APZ42_020909 (Proton-translocating NAD(P)(+) transhydrogenase), Daphnia magna

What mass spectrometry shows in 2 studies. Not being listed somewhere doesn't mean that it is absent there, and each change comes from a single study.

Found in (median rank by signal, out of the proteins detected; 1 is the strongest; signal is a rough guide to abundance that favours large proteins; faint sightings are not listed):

- whole organism	#130 of 2300 (1 study)
- whole body	#340 of 4400 (1 study)
- gut	#460 of 5000 (1 study)